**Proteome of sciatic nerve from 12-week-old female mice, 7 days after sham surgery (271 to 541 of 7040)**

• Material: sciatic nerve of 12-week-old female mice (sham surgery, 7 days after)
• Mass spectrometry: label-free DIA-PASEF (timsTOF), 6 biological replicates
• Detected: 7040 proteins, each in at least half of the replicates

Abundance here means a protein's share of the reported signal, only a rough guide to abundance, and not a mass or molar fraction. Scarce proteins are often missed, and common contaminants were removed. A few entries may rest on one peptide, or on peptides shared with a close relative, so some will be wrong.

| gene name | name | share (%) | detected in |
| --- | --- | --- | --- |
| Grb14 | Growth factor receptor-bound protein 14 | 0.068 | 6/6 |
| Acly | ATP-citrate synthase | 0.068 | 6/6 |
| Vdac2 | Non-selective voltage-gated ion channel VDAC2 | 0.067 | 6/6 |
| Fth1 | Ferritin heavy chain | 0.067 | 6/6 |
| Atp5f1d | ATP synthase F(1) complex subunit delta, mitochondrial | 0.067 | 6/6 |
| Ftl1 | Ferritin light chain 1 | 0.066 | 6/6 |
| Vdac1 | Non-selective voltage-gated ion channel VDAC1 | 0.066 | 6/6 |
| Rpl27 | Large ribosomal subunit protein eL27 | 0.065 | 6/6 |
| Ube2n | Ubiquitin-conjugating enzyme E2 N | 0.065 | 6/6 |
| Cfl2 | Cofilin-2 | 0.065 | 6/6 |
| Uggt1 | UDP-glucose:glycoprotein glucosyltransferase 1 | 0.064 | 6/6 |
| Rpl19 | Large ribosomal subunit protein eL19 | 0.064 | 6/6 |
| Pgd | 6-phosphogluconate dehydrogenase, decarboxylating | 0.064 | 6/6 |
| Hnrnpa3 | Heterogeneous nuclear ribonucleoprotein A3 | 0.064 | 6/6 |
| Ptma | Prothymosin alpha | 0.063 | 6/6 |
| Hspd1 | 60 kDa heat shock protein, mitochondrial | 0.063 | 6/6 |
| Tbcb | Tubulin-folding cofactor B | 0.063 | 6/6 |
| Col4a3 | Collagen alpha-3(IV) chain | 0.063 | 5/6 |
| Cap1 | Adenylyl cyclase-associated protein 1 | 0.063 | 6/6 |
| Ywhaq | 14-3-3 protein theta | 0.062 | 6/6 |
| Rps13 | Small ribosomal subunit protein uS15 | 0.062 | 6/6 |
| Itgb4 | Integrin beta-4 | 0.062 | 6/6 |
| Ppib | Peptidyl-prolyl cis-trans isomerase B | 0.062 | 6/6 |
| Myadm | Myeloid-associated differentiation marker | 0.061 | 6/6 |
| Ighg | Ig gamma-2A chain C region, A allele | 0.061 | 6/6 |
| Rpl23 | Large ribosomal subunit protein uL14 | 0.061 | 6/6 |
| Cotl1 | Coactosin-like protein | 0.061 | 6/6 |
| Rab7a | Ras-related protein Rab-7a | 0.061 | 6/6 |
| Actn4 | Alpha-actinin-4 | 0.06 | 6/6 |
| Rps4x | Small ribosomal subunit protein eS4 | 0.06 | 6/6 |
| Hspa1l/Hspa2/Hspa5/… | Heat shock 70 kDa protein 1-like | 0.06 | 6/6 |
| Rpl5 | Large ribosomal subunit protein uL18 | 0.06 | 6/6 |
| Vwa5a | von Willebrand factor A domain-containing protein 5A | 0.06 | 6/6 |
| Akr1a1 | Aldo-keto reductase family 1 member A1 | 0.06 | 6/6 |
| Kng1 | Kininogen-1 | 0.06 | 6/6 |
| Pfn2 | Profilin-2 | 0.06 | 6/6 |
| Prdx6 | Peroxiredoxin-6 | 0.06 | 6/6 |
| Dag1 | Dystroglycan 1 | 0.059 | 6/6 |
| Cadm3 | Cell adhesion molecule 3 | 0.059 | 6/6 |
| Rpl22 | Large ribosomal subunit protein eL22 | 0.059 | 6/6 |
| Tgm2 | Protein-glutamine gamma-glutamyltransferase 2 | 0.059 | 6/6 |
| Rtn4 | Reticulon-4 | 0.059 | 6/6 |
| Sbspon | Somatomedin-B and thrombospondin type-1 domain-containing protein | 0.059 | 6/6 |
| Rps11 | Small ribosomal subunit protein uS17 | 0.059 | 6/6 |
| Rps14 | Small ribosomal subunit protein uS11 | 0.059 | 6/6 |
| Col5a1 | Collagen alpha-1(V) chain | 0.058 | 6/6 |
| Taldo1 | Transaldolase | 0.058 | 6/6 |
| Got2 | Aspartate aminotransferase, mitochondrial | 0.058 | 6/6 |
| Itga6 | Integrin alpha-6 | 0.058 | 6/6 |
| Rab11a/Rab11b | Ras-related protein Rab-11A | 0.058 | 6/6 |
| Idh1 | Isocitrate dehydrogenase [NADP] cytoplasmic | 0.058 | 6/6 |
| Ighg1 |  | 0.058 | 6/6 |
| Rplp0 | Large ribosomal subunit protein uL10 | 0.058 | 6/6 |
| Rpl8 | Large ribosomal subunit protein uL2 | 0.057 | 6/6 |
| Cyb5a | Cytochrome b5 | 0.057 | 6/6 |
| Macroh2a1/Macroh2a2 | Core histone macro-H2A.1 | 0.057 | 6/6 |
| Mcpt4 | Mast cell protease 4 | 0.056 | 6/6 |
| Arl8a/Arl8b | ADP-ribosylation factor-like protein 8A | 0.056 | 6/6 |
| Ahcy | Adenosylhomocysteinase | 0.056 | 6/6 |
| Sri | Sorcin | 0.056 | 6/6 |
| Rpl35 | Large ribosomal subunit protein uL29 | 0.055 | 6/6 |
| Uqcrc2 | Cytochrome b-c1 complex subunit 2, mitochondrial | 0.055 | 6/6 |
| Rpl7 | Large ribosomal subunit protein uL30 | 0.055 | 6/6 |
| Flnb | Filamin-B | 0.055 | 6/6 |
| Agpat4 | 1-acyl-sn-glycerol-3-phosphate acyltransferase delta | 0.055 | 6/6 |
| Gpd1 | Glycerol-3-phosphate dehydrogenase [NAD(+)], cytoplasmic | 0.055 | 6/6 |
| Wdr1 | WD repeat-containing protein 1 | 0.055 | 6/6 |
| Eppk1/Plec | Epiplakin | 0.054 | 6/6 |
| Fscn1 | Fascin | 0.054 | 6/6 |
| Tagln2 | Transgelin-2 | 0.054 | 6/6 |
| Eno2 | Gamma-enolase | 0.054 | 6/6 |
| Cndp2 | Cytosolic non-specific dipeptidase | 0.054 | 6/6 |
| Camk2a/Camk2b/Camk2d/… | Calcium/calmodulin-dependent protein kinase type II subunit alpha | 0.054 | 6/6 |
| Rps6 | Small ribosomal subunit protein eS6 | 0.054 | 6/6 |
| Atp1a3 | Sodium/potassium-transporting ATPase subunit alpha-3 | 0.054 | 6/6 |
| Plp1 | Myelin proteolipid protein | 0.053 | 6/6 |
| Npm1 | Nucleophosmin | 0.053 | 6/6 |
| Got1 | Aspartate aminotransferase, cytoplasmic | 0.052 | 6/6 |
| Acat1 | Acetyl-CoA acetyltransferase, mitochondrial | 0.052 | 6/6 |
| Rtn3 | Reticulon-3 | 0.052 | 6/6 |
| Rab2a | Ras-related protein Rab-2A | 0.052 | 6/6 |
| Eef1g | Elongation factor 1-gamma | 0.052 | 6/6 |
| Eef1d | Elongation factor 1-delta | 0.051 | 6/6 |
| Fhl1 | Four and a half LIM domains protein 1 | 0.051 | 6/6 |
| Jam3 | Junctional adhesion molecule C | 0.051 | 6/6 |
| Rps23 | Small ribosomal subunit protein uS12 | 0.051 | 6/6 |
| Rack1 | Small ribosomal subunit protein RACK1 | 0.051 | 6/6 |
| Septin11 | Septin-11 | 0.051 | 6/6 |
| Vcl | Vinculin | 0.051 | 6/6 |
| Spta1/Sptan1 | Spectrin alpha chain, erythrocytic 1 | 0.051 | 6/6 |
| Fabp5 | Fatty acid-binding protein 5 | 0.05 | 6/6 |
| Atp5pb | ATP synthase peripheral stalk subunit b, mitochondrial | 0.05 | 6/6 |
| Gmfb/Gmfg | Glia maturation factor beta | 0.05 | 6/6 |
| Mtco2 | Cytochrome c oxidase subunit 2 | 0.05 | 6/6 |
| Ctsb | Cathepsin B | 0.05 | 6/6 |
| Hnrnpf/Hnrnph1/Hnrnph2 | Heterogeneous nuclear ribonucleoprotein F | 0.05 | 6/6 |
| Tmed10 | Transmembrane emp24 domain-containing protein 10 | 0.05 | 6/6 |
| Hnrnpk | Heterogeneous nuclear ribonucleoprotein K | 0.05 | 6/6 |
| St13 | Hsc70-interacting protein | 0.05 | 6/6 |
| Rps18 | Small ribosomal subunit protein uS13 | 0.05 | 6/6 |
| Lxn | Latexin | 0.049 | 6/6 |
| S100a4 | Protein S100-A4 | 0.049 | 6/6 |
| Rcn3 | Reticulocalbin-3 | 0.049 | 6/6 |
| Drp2 | Dystrophin-related protein 2 | 0.049 | 6/6 |
| Bsg | Basigin | 0.048 | 6/6 |
| Rpl26 | Large ribosomal subunit protein uL24 | 0.048 | 6/6 |
| H2az1/H2az2 | Histone H2A.Z | 0.048 | 6/6 |
| Gna11/Gna14/Gnaq | Guanine nucleotide-binding protein subunit alpha-11 | 0.048 | 6/6 |
| Eif4a1/Eif4a2 | Eukaryotic initiation factor 4A-I | 0.048 | 6/6 |
| Hnrnpa1 | Heterogeneous nuclear ribonucleoprotein A1 | 0.048 | 6/6 |
| Pafah1b2 | Platelet-activating factor acetylhydrolase IB subunit alpha2 | 0.048 | 6/6 |
| Cox4i1 | Cytochrome c oxidase subunit 4 isoform 1, mitochondrial | 0.048 | 6/6 |
| Rps20 | Small ribosomal subunit protein uS10 | 0.048 | 6/6 |
| Map1a/Map1b | Microtubule-associated protein 1A | 0.048 | 6/6 |
| Uba1 | Ubiquitin-like modifier-activating enzyme 1 | 0.048 | 6/6 |
| Rap1gds1 | Rap1 GTPase-GDP dissociation stimulator 1 | 0.048 | 6/6 |
| Cpa3 | Mast cell carboxypeptidase A | 0.047 | 6/6 |
| Gstp1/Gstp2 | Glutathione S-transferase P 1 | 0.047 | 6/6 |
| Mapk3 | Mitogen-activated protein kinase 3 | 0.047 | 6/6 |
| Sh3bgrl3 | SH3 domain-binding glutamic acid-rich-like protein 3 | 0.047 | 6/6 |
| Srsf1 | Serine/arginine-rich splicing factor 1 | 0.047 | 6/6 |
| Rpl18 | Large ribosomal subunit protein eL18 | 0.047 | 6/6 |
| Col4a1 | Collagen alpha-1(IV) chain | 0.047 | 6/6 |
| Acaa2 | 3-ketoacyl-CoA thiolase, mitochondrial | 0.047 | 6/6 |
| Rab5c | Ras-related protein Rab-5C | 0.046 | 6/6 |
| Tagln | Transgelin | 0.046 | 6/6 |
| Sumo2/Sumo3 | Small ubiquitin-related modifier 2 | 0.045 | 6/6 |
| Glo1 | Lactoylglutathione lyase | 0.045 | 6/6 |
| Tmsb10 | Thymosin beta-10 | 0.045 | 6/6 |
| Rps19 | Small ribosomal subunit protein eS19 | 0.045 | 6/6 |
| F13a1 | Coagulation factor XIII A chain | 0.045 | 6/6 |
| Ddah2 | Putative hydrolase DDAH2 | 0.045 | 6/6 |
| Rpl15 | Large ribosomal subunit protein eL15 | 0.045 | 6/6 |
| Fasn | Fatty acid synthase | 0.045 | 6/6 |
| Pdhb | Pyruvate dehydrogenase E1 component subunit beta, mitochondrial | 0.045 | 6/6 |
| Entpd2 | Ectonucleoside triphosphate diphosphohydrolase 2 | 0.045 | 6/6 |
| Glod4 | Glyoxalase domain-containing protein 4 | 0.044 | 6/6 |
| Slc25a1 | Tricarboxylate transport protein, mitochondrial | 0.044 | 6/6 |
| Arf4 | ADP-ribosylation factor 4 | 0.044 | 6/6 |
| Uqcrc1 | Cytochrome b-c1 complex subunit 1, mitochondrial | 0.044 | 6/6 |
| Stxbp6 | Syntaxin-binding protein 6 | 0.044 | 6/6 |
| Myo1c | Unconventional myosin-Ic | 0.044 | 6/6 |
| Aldh2 | Aldehyde dehydrogenase, mitochondrial | 0.044 | 6/6 |
| Rpl14 | Large ribosomal subunit protein eL14 | 0.044 | 6/6 |
| Dync1h1 | Cytoplasmic dynein 1 heavy chain 1 | 0.044 | 6/6 |
| Arpc4 | Actin-related protein 2/3 complex subunit 4 | 0.044 | 6/6 |
| Itgb1 | Integrin beta-1 | 0.043 | 6/6 |
| Cpne2/Cpne3/Cpne4/… | Copine-2 | 0.043 | 6/6 |
| Septin7 | Septin-7 | 0.043 | 6/6 |
| Rab5a/Rab5b/Rab5c | Ras-related protein Rab-5A | 0.043 | 6/6 |
| Capns1/Capns2 | Calpain small subunit 1 | 0.043 | 6/6 |
| Acot7 | Cytosolic acyl coenzyme A thioester hydrolase | 0.043 | 6/6 |
| Eno3 | Beta-enolase | 0.043 | 6/6 |
| Atp5pd | ATP synthase peripheral stalk subunit d, mitochondrial | 0.043 | 6/6 |
| Tpm3 | Tropomyosin alpha-3 chain | 0.043 | 6/6 |
| Kras/Nras | GTPase KRas | 0.043 | 6/6 |
| Rpl27a | Large ribosomal subunit protein uL15 | 0.043 | 6/6 |
| Anxa4 | Annexin A4 | 0.043 | 6/6 |
| Serpinc1 | Antithrombin-III | 0.042 | 6/6 |
| Cycs | Cytochrome c, somatic | 0.042 | 6/6 |
| Endod1 | Endonuclease domain-containing 1 protein | 0.042 | 6/6 |
| Tln1 | Talin-1 | 0.042 | 6/6 |
| Cp | Ceruloplasmin | 0.042 | 6/6 |
| Slc16a1 | Monocarboxylate transporter 1 | 0.042 | 6/6 |
| Prdx5 | Peroxiredoxin-5, mitochondrial | 0.042 | 6/6 |
| Cab39/Cab39l | Calcium-binding protein 39 | 0.042 | 6/6 |
| Lamp1 | Lysosome-associated membrane glycoprotein 1 | 0.042 | 6/6 |
| Gdi2 | Rab GDP dissociation inhibitor beta | 0.042 | 6/6 |
| B2m | Beta-2-microglobulin | 0.041 | 6/6 |
| Itih1 | Inter-alpha-trypsin inhibitor heavy chain H1 | 0.041 | 6/6 |
| Coro1a | Coronin-1A | 0.041 | 6/6 |
| Glul | Glutamine synthetase | 0.041 | 6/6 |
| Lasp1 | LIM and SH3 domain protein 1 | 0.041 | 6/6 |
| Cd81 | CD81 antigen | 0.041 | 6/6 |
| Snx17 | Sorting nexin-17 | 0.041 | 6/6 |
| Fam234a | Protein FAM234A | 0.041 | 6/6 |
| Psmd1 | 26S proteasome non-ATPase regulatory subunit 1 | 0.041 | 6/6 |
| Cfd | Complement factor D | 0.041 | 6/6 |
| Pcbp1 | Poly(rC)-binding protein 1 | 0.041 | 6/6 |
| Rps16 | Small ribosomal subunit protein uS9 | 0.041 | 6/6 |
| Gjc3 | Gap junction gamma-3 protein | 0.041 | 6/6 |
| Arpc5 | Actin-related protein 2/3 complex subunit 5 | 0.041 | 6/6 |
| Rpl6 | Large ribosomal subunit protein eL6 | 0.04 | 6/6 |
| Actr3 | Actin-related protein 3 | 0.04 | 6/6 |
| Ppp2r1a | Serine/threonine-protein phosphatase 2A 65 kDa regulatory subunit A alpha isoform | 0.04 | 6/6 |
| Nedd4 | E3 ubiquitin-protein ligase NEDD4 | 0.04 | 6/6 |
| Stip1 | Stress-induced-phosphoprotein 1 | 0.04 | 6/6 |
| Etfa | Electron transfer flavoprotein subunit alpha, mitochondrial | 0.04 | 6/6 |
| Col5a2 | Collagen alpha-2(V) chain | 0.04 | 6/6 |
| Gnaq | Guanine nucleotide-binding protein G(q) subunit alpha | 0.04 | 6/6 |
| Ighm | Immunoglobulin heavy constant mu | 0.04 | 6/6 |
| Rpl13a | Large ribosomal subunit protein uL13 | 0.039 | 6/6 |
| Pdia4 | Protein disulfide-isomerase A4 | 0.039 | 6/6 |
| Etfb | Electron transfer flavoprotein subunit beta | 0.039 | 6/6 |
| Lmnb1/Lmnb2 | Lamin-B1 | 0.039 | 6/6 |
| Gda | Guanine deaminase | 0.039 | 6/6 |
| Add1 | Alpha-adducin | 0.038 | 6/6 |
| Gpx3 | Glutathione peroxidase 3 | 0.038 | 6/6 |
| Hmgb2 | High mobility group protein B2 | 0.038 | 6/6 |
| Rpl34 | Large ribosomal subunit protein eL34 | 0.038 | 6/6 |
| Hnrnpd | Heterogeneous nuclear ribonucleoprotein D0 | 0.038 | 6/6 |
| Plg | Plasminogen | 0.038 | 6/6 |
| Irgq | Immunity-related GTPase family Q protein | 0.038 | 6/6 |
| Rpn1 | Dolichyl-diphosphooligosaccharide--protein glycosyltransferase subunit 1 | 0.038 | 6/6 |
| Susd2 | Sushi domain-containing protein 2 | 0.038 | 6/6 |
| Idh3a | Isocitrate dehydrogenase [NAD] subunit alpha, mitochondrial | 0.038 | 6/6 |
| Marcks | Myristoylated alanine-rich C-kinase substrate | 0.037 | 6/6 |
| Pfkl/Pfkm/Pfkp | ATP-dependent 6-phosphofructokinase, liver type | 0.037 | 6/6 |
| Tpm4 | Tropomyosin alpha-4 chain | 0.037 | 6/6 |
| Pllp | Plasmolipin | 0.037 | 6/6 |
| Ncl | Nucleolin | 0.037 | 6/6 |
| Ckap4 | Cytoskeleton-associated protein 4 | 0.037 | 6/6 |
| Rras/Rras2 | Ras-related protein R-Ras | 0.037 | 6/6 |
| Rpl17 | Large ribosomal subunit protein uL22 | 0.037 | 6/6 |
| Dlat | Dihydrolipoyllysine-residue acetyltransferase component of pyruvate dehydrogenase complex, mitochondrial | 0.037 | 6/6 |
| Serpinf1 | Pigment epithelium-derived factor | 0.037 | 6/6 |
| Dstn | Destrin | 0.037 | 6/6 |
| Rpl28 | Large ribosomal subunit protein eL28 | 0.037 | 6/6 |
| Eef1b | Elongation factor 1-beta | 0.037 | 6/6 |
| Capn2 | Calpain-2 catalytic subunit | 0.037 | 6/6 |
| Kpnb1 | Importin subunit beta-1 | 0.036 | 6/6 |
| Rpl12 | Large ribosomal subunit protein uL11 | 0.036 | 6/6 |
| Plp2 | Proteolipid protein 2 | 0.036 | 6/6 |
| Gpx1 | Glutathione peroxidase 1 | 0.036 | 6/6 |
| Cma1 | Chymase | 0.036 | 6/6 |
| Ola1 | Obg-like ATPase 1 | 0.036 | 6/6 |
| Hadhb | Trifunctional enzyme subunit beta, mitochondrial | 0.036 | 6/6 |
| Ptbp1 | Polypyrimidine tract-binding protein 1 | 0.036 | 6/6 |
| Hk1/Hkdc1 | Hexokinase-1 | 0.036 | 6/6 |
| Rpl7a | Large ribosomal subunit protein eL8 | 0.036 | 6/6 |
| Ctss | Cathepsin S | 0.036 | 6/6 |
| Stmn1 | Stathmin | 0.035 | 6/6 |
| Cavin2 | Caveolae-associated protein 2 | 0.035 | 6/6 |
| Rps28 | Small ribosomal subunit protein eS28 | 0.035 | 6/6 |
| Atp1b3 | Sodium/potassium-transporting ATPase subunit beta-3 | 0.035 | 6/6 |
| Col18a1 | Collagen alpha-1(XVIII) chain | 0.035 | 6/6 |
| Rpl9 | Large ribosomal subunit protein uL6 | 0.035 | 6/6 |
| Cntf | Ciliary neurotrophic factor | 0.035 | 6/6 |
| Psma7/Psma8 | Proteasome subunit alpha type-7 | 0.035 | 6/6 |
| Cat | Catalase | 0.035 | 6/6 |
| Pcmt1 | Protein-L-isoaspartate(D-aspartate) O-methyltransferase | 0.035 | 6/6 |
| Rps15a | Small ribosomal subunit protein uS8 | 0.035 | 6/6 |
| Epb41/Epb41l3 | Protein 4.1 | 0.035 | 6/6 |
| Fkbp2 | Peptidyl-prolyl cis-trans isomerase FKBP2 | 0.034 | 6/6 |
| Gnas |  | 0.034 | 6/6 |
| Uba6 | Ubiquitin-like modifier-activating enzyme 6 | 0.034 | 6/6 |
| Mapk1/Mapk3 | Mitogen-activated protein kinase 1 | 0.034 | 6/6 |
| Bcap31 | B-cell receptor-associated protein 31 | 0.034 | 6/6 |
| Sod2 | Superoxide dismutase [Mn], mitochondrial | 0.034 | 6/6 |
| Usp5 | Ubiquitin carboxyl-terminal hydrolase 5 | 0.034 | 6/6 |
| Atp6v1a | V-type proton ATPase catalytic subunit A | 0.034 | 6/6 |
| Sfxn3 | Sideroflexin-3 | 0.034 | 6/6 |
| Pitpna | Phosphatidylinositol transfer protein alpha isoform | 0.034 | 6/6 |
| Stxbp1 | Syntaxin-binding protein 1 | 0.034 | 6/6 |
| Phgdh | D-3-phosphoglycerate dehydrogenase | 0.034 | 6/6 |
| Hras/Kras/Nras | GTPase HRas | 0.034 | 6/6 |
| Hnrnpl | Heterogeneous nuclear ribonucleoprotein L | 0.034 | 6/6 |
| Vsnl1 | Visinin-like protein 1 | 0.034 | 6/6 |
| Atxn10 | Ataxin-10 | 0.033 | 6/6 |
| Dnm1/Dnm2/Dnm3 | Dynamin-1 | 0.033 | 6/6 |
| Pafah1b1 | Platelet-activating factor acetylhydrolase IB subunit beta | 0.033 | 6/6 |
| Dmd/Drp2 | Dystrophin | 0.033 | 6/6 |
| Immt | MICOS complex subunit Mic60 | 0.033 | 6/6 |
| Atp5f1e | ATP synthase F(1) complex subunit epsilon, mitochondrial | 0.033 | 6/6 |
| Gc | Vitamin D-binding protein | 0.033 | 6/6 |
| Gnai3 | Guanine nucleotide-binding protein G(i) subunit alpha-3 | 0.033 | 6/6 |
| Fus | RNA-binding protein FUS | 0.033 | 6/6 |
| Ostf1 | Osteoclast-stimulating factor 1 | 0.033 | 6/6 |
| Cct4 | T-complex protein 1 subunit delta | 0.033 | 6/6 |
| Snx1 | Sorting nexin-1 | 0.033 | 6/6 |
| Hadh | Hydroxyacyl-coenzyme A dehydrogenase, mitochondrial | 0.033 | 6/6 |